== Proteins in conditioned medium of primary human adipose-derived stem/stromal cells ==

Adipose-derived stem/stromal cells were isolated from surgical waste fat of female donors and grown in serum-containing medium. At near confluence they were washed and kept for 72 hours in serum-free, phenol red-free medium. The medium was cleared of cells and debris and concentrated on a 3 kDa cut-off filter, so it holds soluble secreted proteins together with any vesicles in it. Such conditioned media are being studied as cell-free substitutes for stromal cell therapy.

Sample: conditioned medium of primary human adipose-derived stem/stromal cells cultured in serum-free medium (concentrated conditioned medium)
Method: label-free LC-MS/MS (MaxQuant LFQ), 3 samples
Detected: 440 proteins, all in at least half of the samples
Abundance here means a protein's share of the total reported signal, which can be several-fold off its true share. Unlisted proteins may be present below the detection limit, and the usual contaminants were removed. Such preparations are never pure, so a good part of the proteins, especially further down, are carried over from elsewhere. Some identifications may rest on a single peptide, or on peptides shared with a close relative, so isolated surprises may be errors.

1. COL1A2 (Collagen alpha-2(I) chain): 180000 ppm
2. DCN (Decorin): 74000 ppm
3. COL1A1 (Collagen alpha-1(I) chain): 46000 ppm
4. VIM (Vimentin): 39000 ppm
5. LUM (Lumican): 38000 ppm
6. CLU (Clusterin): 35000 ppm
7. COL6A1 (Collagen alpha-1(VI) chain): 25000 ppm
8. COMP (Cartilage oligomeric matrix protein): 24000 ppm
9. MMP2 (72 kDa type IV collagenase): 21000 ppm
10. SPARC (SPARC): 21000 ppm
11. COL3A1 (Collagen alpha-1(III) chain): 17000 ppm
12. PTX3 (Pentraxin-related protein PTX3): 15000 ppm
13. C1S (Complement C1s subcomponent): 14000 ppm
14. FSTL1 (Follistatin-related protein 1): 13000 ppm
15. TNXB (Tenascin-X): 12000 ppm
16. SERPINF1 (Pigment epithelium-derived factor): 11000 ppm
17. IGFBP3 (Insulin-like growth factor-binding protein 3): 11000 ppm
18. IGFBP7 (Insulin-like growth factor-binding protein 7): 10000 ppm
19. LGALS3BP (Galectin-3-binding protein): 10000 ppm
20. C1R (Complement C1r subcomponent): 9600 ppm
21. GSN (Gelsolin): 9400 ppm
22. NUCB1 (Nucleobindin-1): 9200 ppm
23. FBN1 (Fibrillin-1): 9000 ppm
24. EFEMP1 (EGF-containing fibulin-like extracellular matrix protein 1): 9000 ppm
25. COL12A1 (Collagen alpha-1(XII) chain): 8800 ppm
26. COL6A3 (Collagen alpha-3(VI) chain): 8700 ppm
27. IGFBP5 (Insulin-like growth factor-binding protein 5): 8600 ppm
28. VCAN (Versican core protein): 8100 ppm
29. TGFBI (Transforming growth factor-beta-induced protein ig-h3): 7900 ppm
30. PI16 (Peptidase inhibitor 16): 7900 ppm
31. LAMC1 (Laminin subunit gamma-1): 7100 ppm
32. LMNA (Prelamin-A/C): 7000 ppm
33. LAMA4 (Laminin subunit alpha-4): 6900 ppm
34. QSOX1 (Sulfhydryl oxidase 1): 6800 ppm
35. B2M (Beta-2-microglobulin): 6000 ppm
36. COL6A2 (Collagen alpha-2(VI) chain): 5900 ppm
37. FN1 (Fibronectin): 5900 ppm
38. FBLN1 (Fibulin-1): 5900 ppm
39. HSPG2 (Basement membrane-specific heparan sulfate proteoglycan core protein): 5600 ppm
40. TPM4 (Tropomyosin alpha-4 chain): 5100 ppm
41. FBLN2 (Fibulin-2): 5000 ppm
42. ECM1 (Extracellular matrix protein 1): 4800 ppm
43. ACTC1/ACTA1 (Actin, alpha cardiac muscle 1): 4800 ppm
44. LAMB1 (Laminin subunit beta-1): 4700 ppm
45. C3 (Complement C3): 4600 ppm
46. TIMP1 (Metalloproteinase inhibitor 1): 4600 ppm
47. SERPINE2 (Glia-derived nexin): 4400 ppm
48. IGFBP6 (Insulin-like growth factor-binding protein 6): 4400 ppm
49. COL15A1 (Collagen alpha-1(XV) chain): 4300 ppm
50. BGN (Biglycan): 3900 ppm
51. SOD3 (Extracellular superoxide dismutase [Cu-Zn]): 3800 ppm
52. LTBP2 (Latent-transforming growth factor beta-binding protein 2): 3500 ppm
53. ISLR (Immunoglobulin superfamily containing leucine-rich repeat protein): 3500 ppm
54. COL5A2 (Collagen alpha-2(V) chain): 3300 ppm
55. NID1 (Nidogen-1): 3100 ppm
56. THBS1 (Thrombospondin-1): 3100 ppm
57. CTSB (Cathepsin B): 3000 ppm
58. ENPP2 (Autotaxin): 3000 ppm
59. CALU (Calumenin): 2900 ppm
60. FLNA (Filamin-A): 2900 ppm
61. LAMB2 (Laminin subunit beta-2): 2800 ppm
62. ACTN4 (Alpha-actinin-4): 2700 ppm
63. ACTG1 (Actin, cytoplasmic 2): 2600 ppm
64. FMOD (Fibromodulin): 2600 ppm
65. TIMP2 (Metalloproteinase inhibitor 2): 2500 ppm
66. COL5A1 (Collagen alpha-1(V) chain): 2400 ppm
67. CCDC80 (Coiled-coil domain-containing protein 80): 2400 ppm
68. AEBP1 (Adipocyte enhancer-binding protein 1): 2400 ppm
69. CLEC11A (C-type lectin domain family 11 member A): 2300 ppm
70. LDHA (L-lactate dehydrogenase A chain): 2100 ppm
71. P4HB (Protein disulfide-isomerase): 2000 ppm
72. PDIA3 (Protein disulfide-isomerase A3): 2000 ppm
73. THBS2 (Thrombospondin-2): 1900 ppm
74. IGFBP4 (Insulin-like growth factor-binding protein 4): 1800 ppm
75. ANXA2/ANXA2P2 (Annexin A2): 1800 ppm
76. TMSB10 (Thymosin beta-10): 1800 ppm
77. CST3 (Cystatin-C): 1700 ppm
78. SERPINE1 (Plasminogen activator inhibitor 1): 1700 ppm
79. SERPINH1 (Serpin H1): 1600 ppm
80. LOX (Protein-lysine 6-oxidase): 1600 ppm
81. ABI3BP (Target of Nesh-SH3): 1600 ppm
82. CLEC3B (Tetranectin): 1500 ppm
83. HTRA1 (Serine protease HTRA1): 1500 ppm
84. RCN1 (Reticulocalbin-1): 1500 ppm
85. HSPA5 (Endoplasmic reticulum chaperone BiP): 1500 ppm
86. ANPEP (Aminopeptidase N): 1500 ppm
87. ENO1 (Alpha-enolase): 1500 ppm
88. LRP1 (Prolow-density lipoprotein receptor-related protein 1): 1400 ppm
89. CALR (Calreticulin): 1400 ppm
90. YWHAZ (14-3-3 protein zeta/delta): 1400 ppm
91. HSP90B1 (Endoplasmin): 1400 ppm
92. SDF4 (45 kDa calcium-binding protein): 1300 ppm
93. TPI1 (Triosephosphate isomerase): 1300 ppm
94. MSN (Moesin): 1200 ppm
95. COL14A1 (Collagen alpha-1(XIV) chain): 1200 ppm
96. ACTN1 (Alpha-actinin-1): 1200 ppm
97. CFB (Complement factor B): 1100 ppm
98. SERPING1 (Plasma protease C1 inhibitor): 1100 ppm
99. OLFML3 (Olfactomedin-like protein 3): 1100 ppm
100. CFD (Complement factor D): 1100 ppm
101. SPOCK1 (Testican-1): 1100 ppm
102. CD44 (CD44 antigen): 1100 ppm
103. CD109 (CD109 antigen): 1000 ppm
104. PKM (Pyruvate kinase PKM): 990 ppm
105. CALM3/CALM2/CALM1 (Calmodulin-3): 990 ppm
106. CLSTN1 (Calsyntenin-1): 990 ppm
107. SVEP1 (Sushi, von Willebrand factor type A, EGF and pentraxin domain-containing protein 1): 990 ppm
108. SH3BGRL3 (SH3 domain-binding glutamic acid-rich-like protein 3): 970 ppm
109. CPE (Carboxypeptidase E): 970 ppm
110. PFN1 (Profilin-1): 910 ppm
111. PSAP (Prosaposin): 900 ppm
112. CTSL (Procathepsin L): 880 ppm
113. PRDX1 (Peroxiredoxin-1): 870 ppm
114. EMILIN1 (EMILIN-1): 860 ppm
115. TMSB4X (Thymosin beta-4): 860 ppm
116. MYH9 (Myosin-9): 850 ppm
117. PCOLCE (Procollagen C-endopeptidase enhancer 1): 850 ppm
118. LGALS1 (Galectin-1): 820 ppm
119. ALDOA (Fructose-bisphosphate aldolase A): 820 ppm
120. MFAP4 (Microfibril-associated glycoprotein 4): 820 ppm
121. H4C1 (Histone H4): 790 ppm
122. PLEC (Plectin): 780 ppm
123. DPYSL2 (Dihydropyrimidinase-related protein 2): 770 ppm
124. CHI3L1 (Chitinase-3-like protein 1): 760 ppm
125. MYL6 (Myosin light polypeptide 6): 760 ppm
126. VCL (Vinculin): 730 ppm
127. FLNC (Filamin-C): 730 ppm
128. YWHAE (14-3-3 protein epsilon): 700 ppm
129. HSPA8 (Heat shock cognate 71 kDa protein): 680 ppm
130. YWHAG (14-3-3 protein gamma): 670 ppm
131. PLOD1 (Procollagen-lysine,2-oxoglutarate 5-dioxygenase 1): 620 ppm
132. ADM (Pro-adrenomedullin): 620 ppm, seen in 2 of 3
133. TKT (Transketolase): 620 ppm
134. VASN (Vasorin): 620 ppm
135. PXDN (Peroxidasin homolog): 610 ppm
136. LAMA2 (Laminin subunit alpha-2): 600 ppm
137. CSF1 (Macrophage colony-stimulating factor 1): 590 ppm
138. TPM2 (Tropomyosin beta chain): 580 ppm
139. A1BG (Alpha-1B-glycoprotein): 570 ppm
140. CALD1 (Caldesmon): 570 ppm
141. CTSZ (Cathepsin Z): 570 ppm
142. HSPB1 (Heat shock protein beta-1): 560 ppm
143. CRLF1 (Cytokine receptor-like factor 1): 550 ppm
144. CD248 (Endosialin): 540 ppm
145. COL4A2 (Collagen alpha-2(IV) chain): 530 ppm
146. PPIA (Peptidyl-prolyl cis-trans isomerase A): 520 ppm
147. MASP1 (Mannan-binding lectin serine protease 1): 510 ppm
148. H3C15 (Histone H3.2): 500 ppm
149. PPIB (Peptidyl-prolyl cis-trans isomerase B): 500 ppm
150. HEXB (Beta-hexosaminidase subunit beta): 490 ppm
151. MXRA5 (Matrix-remodeling-associated protein 5): 490 ppm
152. SEMA3C (Semaphorin-3C): 470 ppm
153. CFL1 (Cofilin-1): 470 ppm
154. RCN3 (Reticulocalbin-3): 460 ppm
155. PROS1 (Vitamin K-dependent protein S): 460 ppm
156. HSP90AA1 (Heat shock protein HSP 90-alpha): 450 ppm
157. HEXA (Beta-hexosaminidase subunit alpha): 450 ppm
158. PLS3 (Plastin-3): 440 ppm
159. APP (Amyloid-beta precursor protein): 440 ppm
160. PLTP (Phospholipid transfer protein): 440 ppm
161. LDHB (L-lactate dehydrogenase B chain): 430 ppm
162. GPI (Glucose-6-phosphate isomerase): 420 ppm
163. ADAM10 (Disintegrin and metalloproteinase domain-containing protein 10): 410 ppm
164. PRKCSH (Glucosidase 2 subunit beta): 410 ppm
165. PLOD3 (Multifunctional procollagen lysine hydroxylase and glycosyltransferase LH3): 410 ppm
166. S100A10 (Protein S100-A10): 400 ppm
167. NUCB2 (Nucleobindin-2): 400 ppm
168. OAF (Out at first protein homolog): 380 ppm
169. DAG1 (Dystroglycan 1): 370 ppm
170. PROCR (Endothelial protein C receptor): 370 ppm
171. PODN (Podocan): 360 ppm
172. S100A6 (Protein S100-A6): 340 ppm
173. APOD (Apolipoprotein D): 340 ppm, seen in 2 of 3
174. MFAP5 (Microfibrillar-associated protein 5): 340 ppm
175. AXL (Tyrosine-protein kinase receptor UFO): 340 ppm
176. SRPX (Sushi repeat-containing protein SRPX): 340 ppm
177. GDI2 (Rab GDP dissociation inhibitor beta): 330 ppm
178. TXNDC5 (Thioredoxin domain-containing protein 5): 320 ppm
179. PAMR1 (Inactive serine protease PAMR1): 320 ppm
180. TXNRD1 (Thioredoxin reductase 1, cytoplasmic): 320 ppm
181. SPTAN1 (Spectrin alpha chain, non-erythrocytic 1): 310 ppm
182. PGAM1/PGAM4 (Phosphoglycerate mutase 1): 310 ppm
183. ARHGDIA (Rho GDP-dissociation inhibitor 1): 300 ppm
184. EFEMP2 (EGF-containing fibulin-like extracellular matrix protein 2): 290 ppm
185. OMD (Osteomodulin): 290 ppm
186. HSP90AB1 (Heat shock protein HSP 90-beta): 290 ppm
187. SPTBN1 (Spectrin beta chain, non-erythrocytic 1): 280 ppm
188. DKK3 (Dickkopf-related protein 3): 270 ppm
189. APLP2 (Amyloid beta precursor like protein 2): 270 ppm
190. TAGLN (Transgelin): 270 ppm
191. BTD (Biotinidase): 270 ppm
192. TAGLN2 (Transgelin-2): 250 ppm
193. FAM3C (Protein FAM3C): 250 ppm
194. GRN (Progranulin): 240 ppm
195. RPS27A (Ubiquitin-ribosomal protein eS31 fusion protein): 240 ppm
196. AHNAK (Neuroblast differentiation-associated protein AHNAK): 240 ppm
197. ADAM9 (Disintegrin and metalloproteinase domain-containing protein 9): 230 ppm
198. ELN (Elastin): 230 ppm
199. METRNL (Meteorin-like protein): 230 ppm
200. EEF1A1P5/EEF1A1 (Putative elongation factor 1-alpha-like 3): 220 ppm
201. PEBP1 (Phosphatidylethanolamine-binding protein 1): 220 ppm
202. SOD1 (Superoxide dismutase [Cu-Zn]): 220 ppm
203. ATP5F1B (ATP synthase F(1) complex subunit beta, mitochondrial): 220 ppm
204. VCP (Transitional endoplasmic reticulum ATPase): 220 ppm
205. UCHL1 (Ubiquitin carboxyl-terminal hydrolase isozyme L1): 210 ppm
206. GNPTG (N-acetylglucosamine-1-phosphotransferase subunit gamma): 210 ppm
207. FLNB (Filamin-B): 210 ppm
208. RNASE4 (Ribonuclease 4): 200 ppm
209. SPON2 (Spondin-2): 200 ppm
210. CDH11 (Cadherin-11): 200 ppm
211. CTSK (Cathepsin K): 200 ppm
212. TLN1 (Talin-1): 200 ppm
213. PLBD2 (Putative phospholipase B-like 2): 190 ppm
214. CPQ (Carboxypeptidase Q): 190 ppm
215. EEF2 (Elongation factor 2): 190 ppm
216. PDGFD (Platelet-derived growth factor D): 190 ppm
217. PAM (Peptidyl-glycine alpha-amidating monooxygenase): 190 ppm
218. H2BC14 (Histone H2B type 1-M): 190 ppm
219. YWHAB (14-3-3 protein beta/alpha): 190 ppm
220. DBI (Acyl-CoA-binding protein): 190 ppm
221. ADAMTSL1 (ADAMTS-like protein 1): 190 ppm
222. ORM1 (Alpha-1-acid glycoprotein 1): 190 ppm
223. FNDC1 (Fibronectin type III domain-containing protein 1): 180 ppm, seen in 2 of 3
224. CDH13 (Cadherin-13): 180 ppm
225. CTSF (Cathepsin F): 180 ppm
226. EMILIN2 (EMILIN-2): 180 ppm, seen in 2 of 3
227. TPP1 (Tripeptidyl-peptidase 1): 170 ppm
228. BASP1 (Brain acid soluble protein 1): 170 ppm
229. TXN (Thioredoxin): 170 ppm
230. HNRNPA2B1 (Heterogeneous nuclear ribonucleoproteins A2/B1): 170 ppm
231. MDH2 (Malate dehydrogenase, mitochondrial): 170 ppm
232. CAVIN1 (Caveolae-associated protein 1): 160 ppm
233. SPON1 (Spondin-1): 160 ppm, seen in 2 of 3
234. MANBA (Beta-mannosidase): 160 ppm
235. SET/SETSIP (Protein SET): 160 ppm, seen in 2 of 3
236. YWHAQ (14-3-3 protein theta): 160 ppm, seen in 2 of 3
237. TGFBR3 (Transforming growth factor beta receptor type 3): 160 ppm, seen in 2 of 3
238. NRP1 (Neuropilin-1): 160 ppm
239. MAP4 (Microtubule-associated protein 4): 160 ppm
240. MYDGF (Myeloid-derived growth factor): 160 ppm
241. EXT1 (Exostosin-1): 160 ppm
242. COLEC12 (Collectin-12): 150 ppm, seen in 2 of 3
243. VAT1 (Synaptic vesicle membrane protein VAT-1 homolog): 150 ppm
244. CTSC (Dipeptidyl peptidase 1): 150 ppm
245. GPC1 (Glypican-1): 150 ppm, seen in 2 of 3
246. WARS1 (Tryptophan--tRNA ligase, cytoplasmic): 150 ppm
247. NAGLU (Alpha-N-acetylglucosaminidase): 140 ppm
248. MYL12A/MYL12B (Myosin regulatory light chain 12A): 140 ppm
249. H1-5 (Histone H1.5): 140 ppm
250. LASP1 (LIM and SH3 domain protein 1): 140 ppm
251. SSC5D (Soluble scavenger receptor cysteine-rich domain-containing protein SSC5D): 140 ppm
252. PSAT1 (Phosphoserine aminotransferase): 140 ppm
253. GNS (N-acetylglucosamine-6-sulfatase): 140 ppm
254. NME2 (Nucleoside diphosphate kinase B): 140 ppm
255. TUBA1A/TUBA3D/TUBA3C (Tubulin alpha-1A chain): 140 ppm
256. RPS12 (Small ribosomal subunit protein eS12): 140 ppm
257. ANXA1 (Annexin A1): 140 ppm
258. FKBP9 (Peptidyl-prolyl cis-trans isomerase FKBP9): 130 ppm
259. LGMN (Legumain): 130 ppm
260. PRELP (Prolargin): 130 ppm
261. NPM1 (Nucleophosmin): 130 ppm
262. THBS3 (Thrombospondin-3): 130 ppm
263. NID2 (Nidogen-2): 130 ppm
264. PDIA4 (Protein disulfide-isomerase A4): 130 ppm
265. CFH (Complement factor H): 130 ppm
266. PRCP (Lysosomal Pro-X carboxypeptidase): 130 ppm
267. CDH2 (Cadherin-2): 130 ppm, seen in 2 of 3
268. ZYX (Zyxin): 130 ppm
269. GOLM1 (Golgi membrane protein 1): 130 ppm
270. PDIA6 (Protein disulfide-isomerase A6): 120 ppm
271. MDH1 (Malate dehydrogenase, cytoplasmic): 120 ppm
272. CTSD (Cathepsin D): 120 ppm
273. EEF1G (Elongation factor 1-gamma): 120 ppm
274. MAN1A1 (Mannosyl-oligosaccharide 1,2-alpha-mannosidase IA): 120 ppm
275. SFRP4 (Secreted frizzled-related protein 4): 120 ppm, seen in 2 of 3
276. SIAE (Sialate O-acetylesterase): 120 ppm
277. OLFML2B (Olfactomedin-like protein 2B): 120 ppm
278. FSCN1 (Fascin): 110 ppm
279. HSPB6 (Heat shock protein beta-6): 110 ppm
280. TUBB4B (Tubulin beta-4B chain): 100 ppm
281. ANGPTL2 (Angiopoietin-related protein 2): 100 ppm
282. RPL10A (Large ribosomal subunit protein uL1): 100 ppm, seen in 2 of 3
283. FST (Follistatin): 100 ppm
284. LTBP1 (Latent-transforming growth factor beta-binding protein 1): 100 ppm
285. FKBP10 (Peptidyl-prolyl cis-trans isomerase FKBP10): 100 ppm
286. RPLP1 (Large ribosomal subunit protein P1): 100 ppm
287. GANAB (Neutral alpha-glucosidase AB): 100 ppm
288. TPD52L2 (Tumor protein D54): 100 ppm
289. PTGDS (Prostaglandin-H2 D-isomerase): 100 ppm, seen in 2 of 3
290. ACTR3 (Actin-related protein 3): 100 ppm
291. S100A4 (Protein S100-A4): 98 ppm
292. SULF1 (Extracellular sulfatase Sulf-1): 98 ppm
293. EXT2 (Exostosin-2): 98 ppm
294. SEMA7A (Semaphorin-7A): 98 ppm
295. NCL (Nucleolin): 97 ppm
296. BMP1 (Bone morphogenetic protein 1): 95 ppm
297. HSPE1 (10 kDa heat shock protein, mitochondrial): 94 ppm
298. SRGN (Serglycin): 94 ppm, seen in 2 of 3
299. COTL1 (Coactosin-like protein): 93 ppm
300. ADAMTS1 (A disintegrin and metalloproteinase with thrombospondin motifs 1): 93 ppm
301. H1-2 (Histone H1.2): 92 ppm, seen in 2 of 3
302. DNASE2 (Deoxyribonuclease-2-alpha): 92 ppm
303. GARS1 (Glycine--tRNA ligase): 90 ppm
304. TFPI (Tissue factor pathway inhibitor): 90 ppm
305. CTSA (Lysosomal protective protein): 90 ppm
306. GSTP1 (Glutathione S-transferase P): 89 ppm
307. MAN2B1 (Lysosomal alpha-mannosidase): 88 ppm, seen in 2 of 3
308. SFRP2 (Secreted frizzled-related protein 2): 88 ppm, seen in 2 of 3
309. MMP14 (Matrix metalloproteinase-14): 87 ppm, seen in 2 of 3
310. S100A11 (Protein S100-A11): 85 ppm
311. ERH (Enhancer of rudimentary homolog): 84 ppm
312. CUTA (Protein CutA): 83 ppm
313. RPLP2 (Large ribosomal subunit protein P2): 81 ppm, seen in 2 of 3
314. PCSK9 (Proprotein convertase subtilisin/kexin type 9): 80 ppm, seen in 2 of 3
315. MARCKS (Myristoylated alanine-rich C-kinase substrate): 78 ppm
316. TRH (Pro-thyrotropin-releasing hormone): 76 ppm, seen in 2 of 3
317. SMPD1 (Sphingomyelin phosphodiesterase): 76 ppm, seen in 2 of 3
318. BST1 (ADP-ribosyl cyclase/cyclic ADP-ribose hydrolase 2): 76 ppm, seen in 2 of 3
319. HSPA13 (Heat shock 70 kDa protein 13): 75 ppm
320. FKBP1A (Peptidyl-prolyl cis-trans isomerase FKBP1A): 75 ppm, seen in 2 of 3
321. ECM2 (Extracellular matrix protein 2): 74 ppm, seen in 2 of 3
322. GGH (Gamma-glutamyl hydrolase): 74 ppm
323. ATP6AP1 (V-type proton ATPase subunit S1): 72 ppm
324. STMN1 (Stathmin): 71 ppm
325. HSPA1B/HSPA1A (Heat shock 70 kDa protein 1B): 71 ppm
326. GAA (Lysosomal alpha-glucosidase): 69 ppm
327. SERPINA3 (Alpha-1-antichymotrypsin): 69 ppm, seen in 2 of 3
328. ATRN (Attractin): 67 ppm
329. LAMP1 (Lysosome-associated membrane glycoprotein 1): 63 ppm, seen in 2 of 3
330. HNRNPA1/HNRNPA1L2 (Heterogeneous nuclear ribonucleoprotein A1): 63 ppm
331. PRDX6 (Peroxiredoxin-6): 62 ppm
332. CSPG4 (Chondroitin sulfate proteoglycan 4): 61 ppm
333. TNFRSF11B (Tumor necrosis factor receptor superfamily member 11B): 60 ppm, seen in 2 of 3
334. PRDX3 (Thioredoxin-dependent peroxide reductase, mitochondrial): 60 ppm
335. ARSA (Arylsulfatase A): 58 ppm
336. B4GALT1 (Beta-1,4-galactosyltransferase 1): 58 ppm
337. TALDO1 (Transaldolase): 56 ppm
338. PDGFRB (Platelet-derived growth factor receptor beta): 55 ppm, seen in 2 of 3
339. HMGA1 (High mobility group protein HMG-I/HMG-Y): 54 ppm, seen in 2 of 3
340. GAPDH (Glyceraldehyde-3-phosphate dehydrogenase): 54 ppm
341. HLA-A (HLA class I histocompatibility antigen, A alpha chain): 54 ppm, seen in 2 of 3
342. CNPY2 (Protein canopy homolog 2): 53 ppm, seen in 2 of 3
343. SERPINB6 (Serpin B6): 52 ppm, seen in 2 of 3
344. GLUD1/GLUD2 (Glutamate dehydrogenase 1, mitochondrial): 52 ppm, seen in 2 of 3
345. IGF2 (Insulin-like growth factor 2): 52 ppm, seen in 2 of 3
346. TPT1 (Translationally-controlled tumor protein): 51 ppm
347. TBCA (Tubulin-specific chaperone A): 51 ppm
348. PLXNB2 (Plexin-B2): 50 ppm
349. GM2A (Ganglioside GM2 activator): 50 ppm
350. CORO1C (Coronin-1C): 49 ppm, seen in 2 of 3
351. MAN2B2 (Epididymis-specific alpha-mannosidase): 49 ppm
352. HTRA3 (Serine protease HTRA3): 49 ppm
353. CHID1 (Chitinase domain-containing protein 1): 49 ppm
354. OLFML1 (Olfactomedin-like protein 1): 49 ppm, seen in 2 of 3
355. AMOTL2 (Angiomotin-like protein 2): 48 ppm, seen in 2 of 3
356. EIF5A/EIF5AL1/EIF5A2 (Eukaryotic translation initiation factor 5A-1): 48 ppm
357. PARK7 (Parkinson disease protein 7): 48 ppm, seen in 2 of 3
358. CFL2 (Cofilin-2): 46 ppm, seen in 2 of 3
359. MXRA8 (Matrix remodeling-associated protein 8): 46 ppm
360. FAM20A (Pseudokinase FAM20A): 45 ppm
361. PRDX4 (Peroxiredoxin-4): 45 ppm, seen in 2 of 3
362. ADAM17 (Disintegrin and metalloproteinase domain-containing protein 17): 45 ppm
363. AGRN (Agrin): 44 ppm, seen in 2 of 3
364. PAPPA (Pappalysin-1): 43 ppm, seen in 2 of 3
365. NENF (Neudesin): 43 ppm
366. GALNT2 (Polypeptide N-acetylgalactosaminyltransferase 2): 43 ppm, seen in 2 of 3
367. ALCAM (CD166 antigen): 43 ppm, seen in 2 of 3
368. COL16A1 (Collagen alpha-1(XVI) chain): 43 ppm, seen in 2 of 3
369. NPC2 (NPC intracellular cholesterol transporter 2): 43 ppm
370. RPSA (Small ribosomal subunit protein uS2): 42 ppm
371. UGGT1 (UDP-glucose:glycoprotein glucosyltransferase 1): 41 ppm, seen in 2 of 3
372. RRBP1 (Ribosome-binding protein 1): 41 ppm
373. DPP7 (Dipeptidyl peptidase 2): 40 ppm, seen in 2 of 3
374. COL18A1 (Collagen alpha-1(XVIII) chain): 40 ppm
375. CLTA (Clathrin light chain A): 40 ppm, seen in 2 of 3
376. EEF1D (Elongation factor 1-delta): 39 ppm, seen in 2 of 3
377. PSMA2 (Proteasome subunit alpha type-2): 39 ppm
378. PTMA (Prothymosin alpha): 38 ppm, seen in 2 of 3
379. GOT2 (Aspartate aminotransferase, mitochondrial): 38 ppm, seen in 2 of 3
380. CREG1 (Protein CREG1): 37 ppm, seen in 2 of 3
381. PLXDC2 (Plexin domain-containing protein 2): 36 ppm, seen in 2 of 3
382. RARRES1 (Retinoic acid receptor responder protein 1): 36 ppm, seen in 2 of 3
383. LOXL2 (Lysyl oxidase homolog 2): 36 ppm, seen in 2 of 3
384. C1RL (Complement C1r subcomponent-like protein): 36 ppm, seen in 2 of 3
385. TUBB (Tubulin beta chain): 35 ppm, seen in 2 of 3
386. MYL1/MYL3 (Myosin light chain 1/3, skeletal muscle isoform): 35 ppm, seen in 2 of 3
387. CSTB (Cystatin-B): 34 ppm, seen in 2 of 3
388. SYNCRIP (Heterogeneous nuclear ribonucleoprotein Q): 33 ppm, seen in 2 of 3
389. ATP5IF1 (ATPase inhibitor, mitochondrial): 32 ppm, seen in 2 of 3
390. PABPC1 (Polyadenylate-binding protein 1): 31 ppm, seen in 2 of 3
391. PSMA3 (Proteasome subunit alpha type-3): 31 ppm, seen in 2 of 3
392. PEPD (Xaa-Pro dipeptidase): 31 ppm, seen in 2 of 3
393. HNRNPK (Heterogeneous nuclear ribonucleoprotein K): 30 ppm, seen in 2 of 3
394. PSMA6 (Proteasome subunit alpha type-6): 30 ppm
395. P3H1 (Prolyl 3-hydroxylase 1): 29 ppm
396. SULF2 (Extracellular sulfatase Sulf-2): 29 ppm, seen in 2 of 3
397. PTMS (Parathymosin): 28 ppm, seen in 2 of 3
398. SEMA3D (Semaphorin-3D): 28 ppm, seen in 2 of 3
399. RPS28 (Small ribosomal subunit protein eS28): 27 ppm, seen in 2 of 3
400. SNED1 (Sushi, nidogen and EGF-like domain-containing protein 1): 27 ppm, seen in 2 of 3
401. LMAN2 (Vesicular integral-membrane protein VIP36): 26 ppm, seen in 2 of 3
402. GSS (Glutathione synthetase): 26 ppm
403. CLN5 (Bis(monoacylglycero)phosphate synthase CLN5): 26 ppm
404. HNRNPC (Heterogeneous nuclear ribonucleoproteins C1/C2): 25 ppm, seen in 2 of 3
405. OLFML2A (Olfactomedin-like protein 2A): 25 ppm, seen in 2 of 3
406. IPO5 (Importin-5): 24 ppm, seen in 2 of 3
407. COL5A3 (Collagen alpha-3(V) chain): 22 ppm, seen in 2 of 3
408. PTK7 (Inactive tyrosine-protein kinase 7): 21 ppm, seen in 2 of 3
409. REXO2 (Oligoribonuclease, mitochondrial): 21 ppm
410. FH (Fumarate hydratase, mitochondrial): 21 ppm, seen in 2 of 3
411. CTTN (Src substrate cortactin): 20 ppm, seen in 2 of 3
412. FBLN5 (Fibulin-5): 20 ppm, seen in 2 of 3
413. H3C1/H3-4 (Histone H3.1): 19 ppm, seen in 2 of 3
414. GAS6 (Growth arrest-specific protein 6): 19 ppm, seen in 2 of 3
415. PEA15 (Astrocytic phosphoprotein PEA-15): 19 ppm
416. ATP6AP2 (Renin receptor): 19 ppm, seen in 2 of 3
417. PCDH18 (Protocadherin-18): 18 ppm, seen in 2 of 3
418. ILF2 (Interleukin enhancer-binding factor 2): 18 ppm, seen in 2 of 3
419. DPYSL3 (Dihydropyrimidinase-related protein 3): 18 ppm, seen in 2 of 3
420. IQGAP1 (Ras GTPase-activating-like protein IQGAP1): 18 ppm, seen in 2 of 3
421. HMGN2 (Non-histone chromosomal protein HMG-17): 17 ppm
422. MOXD1 (DBH-like monooxygenase protein 1): 16 ppm, seen in 2 of 3
423. SEPTIN2 (Septin-2): 16 ppm, seen in 2 of 3
424. CRK (Adapter molecule crk): 15 ppm, seen in 2 of 3
425. CAPG (Macrophage-capping protein): 15 ppm, seen in 2 of 3
426. DDB1 (DNA damage-binding protein 1): 14 ppm, seen in 2 of 3
427. TXNDC17 (Thioredoxin domain-containing protein 17): 14 ppm, seen in 2 of 3
428. SFPQ (Splicing factor, proline- and glutamine-rich): 14 ppm, seen in 2 of 3
429. SUMF2 (Inactive C-alpha-formylglycine-generating enzyme 2): 14 ppm, seen in 2 of 3
430. LOXL1 (Lysyl oxidase homolog 1): 14 ppm, seen in 2 of 3
431. KPNB1 (Importin subunit beta-1): 13 ppm
432. GBA1 (Lysosomal acid glucosylceramidase): 13 ppm, seen in 2 of 3
433. SERBP1 (SERPINE1 mRNA-binding protein 1): 12 ppm, seen in 2 of 3
434. GOT1 (Aspartate aminotransferase, cytoplasmic): 12 ppm, seen in 2 of 3
435. LAMA1 (Laminin subunit alpha-1): 12 ppm, seen in 2 of 3
436. FERMT2 (Fermitin family homolog 2): 12 ppm, seen in 2 of 3
437. CCT8 (T-complex protein 1 subunit theta): 11 ppm, seen in 2 of 3
438. FKBP7 (Peptidyl-prolyl cis-trans isomerase FKBP7): 11 ppm, seen in 2 of 3
439. FAP (Prolyl endopeptidase FAP): 8.5 ppm, seen in 2 of 3
440. DDX39A/DDX39B (ATP-dependent RNA helicase DDX39A): 7.1 ppm, seen in 2 of 3

Type I collagen chains, decorin, lumican, SPARC and type VI collagen lead the list, the classic matrix output of fibroblast-like stromal cells. Complement C1r and C1s, IGF-binding proteins and pentraxin-3 are also prominent, all known secretory products of these cells. Intracellular proteins such as vimentin and lamin A/C probably come from cell debris or vesicles released into the medium.